plakophilin-1 (pkp1), Xenopus tropicalis

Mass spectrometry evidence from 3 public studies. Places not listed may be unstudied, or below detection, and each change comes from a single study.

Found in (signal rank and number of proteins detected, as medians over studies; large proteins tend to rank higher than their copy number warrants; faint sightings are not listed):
• toe tip with claw: no. 46 of 2100 (1 study)
• stratum corneum: no. 33 of 290 (1 study)
• toe tip: no. 190 of 2300 (1 study)
• back skin: no. 370 of 2100 (1 study)

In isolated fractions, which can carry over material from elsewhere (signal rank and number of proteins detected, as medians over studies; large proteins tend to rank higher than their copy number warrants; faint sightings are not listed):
• skin, stratum corneum: no. 46 of 1200 (1 study)

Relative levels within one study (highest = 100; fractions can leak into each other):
• toe tip with claw 100, toe tip 20, back skin 3

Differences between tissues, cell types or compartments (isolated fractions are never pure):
• clawed inner toe tips vs back skin, in Xenopus tropicalis: 18-fold higher (n=3)